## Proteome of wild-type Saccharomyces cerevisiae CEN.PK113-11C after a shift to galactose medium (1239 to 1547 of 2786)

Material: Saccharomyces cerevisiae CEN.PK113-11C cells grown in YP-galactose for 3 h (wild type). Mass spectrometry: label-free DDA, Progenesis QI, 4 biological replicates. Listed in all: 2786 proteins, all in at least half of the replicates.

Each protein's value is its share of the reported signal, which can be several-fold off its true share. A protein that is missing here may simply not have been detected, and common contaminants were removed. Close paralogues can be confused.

Rank	Gene	Share (ppm)
1239	CENPK1137D_1492	59
1240	CENPK1137D_1003	59
1241	CENPK1137D_3086	58
1242	CENPK1137D_2671	58
1243	CENPK1137D_1140	58
1244	CENPK1137D_3974	58
1245	CENPK1137D_1077	58
1246	CENPK1137D_422	58
1247	CENPK1137D_1963	57
1248	CENPK1137D_4405	57
1249	CENPK1137D_4737	57
1250	SEY1	57
1251	CENPK1137D_595	57
1252	CENPK1137D_3151	57
1253	CENPK1137D_5441	57
1254	CENPK1137D_4669	57
1255	CENPK1137D_993	57
1256	CENPK1137D_104	57
1257	CENPK1137D_1516	57
1258	CENPK1137D_1356	57
1259	CENPK1137D_3982	57
1260	CENPK1137D_3671	57
1261	CENPK1137D_2103	56
1262	CENPK1137D_2874	56
1263	CENPK1137D_927	56
1264	CENPK1137D_3699	56
1265	CENPK1137D_252	56
1266	CENPK1137D_4660	56
1267	CENPK1137D_3916	56
1268	CENPK1137D_356	56
1269	CENPK1137D_4866	56
1270	CENPK1137D_4826	56
1271	CENPK1137D_4388	56
1272	CENPK1137D_4936	56
1273	CENPK1137D_1397	56
1274	CENPK1137D_5151	55
1275	CENPK1137D_3997	55
1276	CENPK1137D_5173	55
1277	CENPK1137D_3881	55
1278	CENPK1137D_1191	55
1279	CENPK1137D_2570	55
1280	CENPK1137D_189	55
1281	CENPK1137D_5192	55
1282	CENPK1137D_473	55
1283	CENPK1137D_1225	55
1284	CENPK1137D_2809	55
1285	CENPK1137D_3382	54
1286	CENPK1137D_5268	54
1287	CENPK1137D_3568	54
1288	CENPK1137D_3774	54
1289	CENPK1137D_1865	54
1290	CENPK1137D_2507	54
1291	CENPK1137D_4815	54
1292	CENPK1137D_2678	54
1293	CENPK1137D_4122	54
1294	CENPK1137D_3294	54
1295	CENPK1137D_4804	54
1296	CENPK1137D_2867	54
1297	CENPK1137D_4303	54
1298	CENPK1137D_4724	54
1299	CENPK1137D_2615	53
1300	CENPK1137D_213	53
1301	GET1	53
1302	CENPK1137D_4920	53
1303	CENPK1137D_3244	53
1304	CENPK1137D_1096	53
1305	CENPK1137D_4571	53
1306	CENPK1137D_5285	53
1307	CENPK1137D_4435	53
1308	LSM3	53
1309	CENPK1137D_3140	53
1310	CENPK1137D_4198	53
1311	CENPK1137D_751	53
1312	CENPK1137D_179	53
1313	CENPK1137D_2465	52
1314	CENPK1137D_4159	52
1315	CENPK1137D_1286	52
1316	CENPK1137D_4152	52
1317	CENPK1137D_403	52
1318	CENPK1137D_1261	52
1319	CENPK1137D_5090	52
1320	CENPK1137D_1181	52
1321	CENPK1137D_1037	52
1322	CENPK1137D_984	52
1323	CENPK1137D_3232	52
1324	CENPK1137D_1379	51
1325	CENPK1137D_4601	51
1326	CENPK1137D_4940	51
1327	CENPK1137D_1616	51
1328	CENPK1137D_1377	51
1329	CENPK1137D_756	51
1330	CENPK1137D_4633	51
1331	CENPK1137D_2256	51
1332	CENPK1137D_400	51
1333	CENPK1137D_1730	51
1334	CENPK1137D_3880	51
1335	CENPK1137D_1393	51
1336	CENPK1137D_1603	51
1337	CENPK1137D_3787	51
1338	CENPK1137D_1858	51
1339	CENPK1137D_1487	51
1340	CENPK1137D_3636	51
1341	CENPK1137D_5143	50
1342	CENPK1137D_2075	50
1343	CENPK1137D_4719	50
1344	CENPK1137D_4561	50
1345	CENPK1137D_1669	50
1346	CENPK1137D_2035	50
1347	CENPK1137D_771	50
1348	CENPK1137D_5405	50
1349	CENPK1137D_5349	50
1350	CENPK1137D_1481	50
1351	CENPK1137D_625	50
1352	CENPK1137D_4808	50
1353	CENPK1137D_4500	50
1354	CENPK1137D_780	49
1355	CENPK1137D_4597	49
1356	CENPK1137D_100	49
1357	CENPK1137D_184	49
1358	CENPK1137D_2017	49
1359	CENPK1137D_4525	49
1360	CENPK1137D_5212	49
1361	CENPK1137D_4320	49
1362	CENPK1137D_377	49
1363	CENPK1137D_4342	49
1364	CENPK1137D_1296	49
1365	CENPK1137D_587	49
1366	CENPK1137D_3909	49
1367	CENPK1137D_805	49
1368	CENPK1137D_3705	48
1369	CENPK1137D_25	48
1370	BNA4	48
1371	CENPK1137D_1670	48
1372	CENPK1137D_3825	48
1373	CENPK1137D_4191	48
1374	CENPK1137D_3384	48
1375	CENPK1137D_3761	48
1376	TRM82	48
1377	CENPK1137D_2170	48
1378	CENPK1137D_1392	48
1379	CENPK1137D_2134	48
1380	MET3	48
1381	CENPK1137D_1829	48
1382	CENPK1137D_3769	48
1383	CENPK1137D_233	48
1384	CENPK1137D_4479	48
1385	CENPK1137D_4840	48
1386	CENPK1137D_1316	48
1387	CENPK1137D_2712	48
1388	CENPK1137D_2917	48
1389	CENPK1137D_3198	48
1390	CENPK1137D_3000	48
1391	CENPK1137D_3562	47
1392	CENPK1137D_347	47
1393	CENPK1137D_1170	47
1394	CENPK1137D_4819	47
1395	CENPK1137D_2944	47
1396	CENPK1137D_1573	47
1397	CENPK1137D_1303	47
1398	CENPK1137D_1615	47
1399	CENPK1137D_4685	47
1400	CENPK1137D_3040	47
1401	CENPK1137D_835	47
1402	CENPK1137D_1822	47
1403	CENPK1137D_348	47
1404	CENPK1137D_1835	47
1405	CENPK1137D_120	47
1406	CENPK1137D_2018	47
1407	CENPK1137D_4381	47
1408	CENPK1137D_5067	47
1409	CENPK1137D_2578	47
1410	CENPK1137D_2442	47
1411	CENPK1137D_2730	47
1412	CENPK1137D_3176	46
1413	CENPK1137D_2468	46
1414	CENPK1137D_1368	46
1415	CENPK1137D_253	46
1416	CENPK1137D_2716	46
1417	CENPK1137D_2569	46
1418	CENPK1137D_4007	46
1419	CENPK1137D_977	46
1420	CENPK1137D_32	46
1421	CENPK1137D_3068	46
1422	CENPK1137D_2538	46
1423	CENPK1137D_1439	46
1424	CENPK1137D_5355	46
1425	CENPK1137D_2180	46
1426	CENPK1137D_1484	45
1427	CENPK1137D_2949	45
1428	CENPK1137D_1343	45
1429	CENPK1137D_2278	45
1430	CENPK1137D_2166	45
1431	CENPK1137D_2528	45
1432	CENPK1137D_3993	45
1433	CENPK1137D_3153	45
1434	CENPK1137D_953	45
1435	CENPK1137D_4465	45
1436	CENPK1137D_5219	45
1437	CENPK1137D_4820	44
1438	CENPK1137D_3470	44
1439	CENPK1137D_3015	44
1440	CENPK1137D_1454	44
1441	CENPK1137D_3704	44
1442	CENPK1137D_2190	44
1443	CENPK1137D_2824	44
1444	CENPK1137D_2651	44
1445	CENPK1137D_2717	44
1446	CENPK1137D_3267	44
1447	CENPK1137D_768	44
1448	CENPK1137D_1193	44
1449	CENPK1137D_4406	44
1450	UBA4	43
1451	CENPK1137D_3034	43
1452	CENPK1137D_1520	43
1453	CENPK1137D_372	43
1454	CENPK1137D_4361	43
1455	CENPK1137D_3976	43
1456	CENPK1137D_2150	43
1457	CENPK1137D_3959	43
1458	CENPK1137D_4952	43
1459	CENPK1137D_4258	43
1460	CENPK1137D_140	43
1461	CENPK1137D_505	43
1462	CENPK1137D_3860	43
1463	CENPK1137D_11	42
1464	AtSS3	42
1465	CENPK1137D_4218	42
1466	CENPK1137D_2789	42
1467	CENPK1137D_4486	42
1468	GET2	42
1469	SPB1	42
1470	CENPK1137D_2482	42
1471	AAH1	42
1472	CENPK1137D_2864	42
1473	CENPK1137D_5085	42
1474	CENPK1137D_2016	42
1475	CENPK1137D_1109	42
1476	LSM4	42
1477	CENPK1137D_3851	42
1478	CENPK1137D_1427	42
1479	CENPK1137D_5368	41
1480	CENPK1137D_1560	41
1481	CENPK1137D_3337	41
1482	CENPK1137D_5177	41
1483	CENPK1137D_2456	41
1484	CENPK1137D_1154	41
1485	CENPK1137D_5155	41
1486	CENPK1137D_4039	41
1487	CENPK1137D_3124	41
1488	CENPK1137D_2048	41
1489	CENPK1137D_4976	41
1490	CENPK1137D_2430	41
1491	CENPK1137D_2356	41
1492	CENPK1137D_3322	40
1493	ADI1	40
1494	BNA5	40
1495	CENPK1137D_4181	40
1496	CENPK1137D_5264	40
1497	CENPK1137D_2500	40
1498	CENPK1137D_4640	40
1499	CENPK1137D_1949	40
1500	CENPK1137D_398	40
1501	CENPK1137D_4164	40
1502	CENPK1137D_892	40
1503	CENPK1137D_3165	40
1504	CENPK1137D_3920	40
1505	CENPK1137D_3714	40
1506	CENPK1137D_2177	40
1507	CENPK1137D_903	40
1508	CENPK1137D_4910	40
1509	CENPK1137D_299	40
1510	CENPK1137D_3122	39
1511	CENPK1137D_2223	39
1512	CENPK1137D_4292	39
1513	CENPK1137D_3457	39
1514	CENPK1137D_2072	39
1515	CENPK1137D_3243	39
1516	CENPK1137D_3095	39
1517	CENPK1137D_1574	39
1518	CENPK1137D_201	39
1519	CENPK1137D_1736	39
1520	CENPK1137D_1361	39
1521	CENPK1137D_2127	39
1522	CENPK1137D_1606	39
1523	CENPK1137D_3859	39
1524	CENPK1137D_1677	39
1525	TRM8	39
1526	CENPK1137D_5424	39
1527	CENPK1137D_2699	39
1528	CENPK1137D_5112	39
1529	CENPK1137D_1614	39
1530	EFM7	39
1531	CENPK1137D_3642	39
1532	CENPK1137D_3830	39
1533	CENPK1137D_2344	38
1534	CENPK1137D_3341	38
1535	CENPK1137D_4885	38
1536	CENPK1137D_4226	38
1537	CENPK1137D_2109	38
1538	CENPK1137D_5045	38
1539	CENPK1137D_1702	38
1540	CENPK1137D_5059	38
1541	AtSS4	38
1542	CENPK1137D_2750	38
1543	CENPK1137D_1939	38
1544	CENPK1137D_5144	38
1545	CENPK1137D_4543	38
1546	CENPK1137D_661	38
1547	CENPK1137D_1529	38